Title: 6-Quinolinecarboxylic acid

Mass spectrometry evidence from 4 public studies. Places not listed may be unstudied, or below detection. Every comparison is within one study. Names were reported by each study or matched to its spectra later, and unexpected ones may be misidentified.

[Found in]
• whole animal (Aphaenogaster picea) | 1 study
• blood serum (Canis lupus familiaris) | 1 study
• blood plasma (Homo sapiens) | 1 study
• flag leaf (Triticum aestivum) | 1 study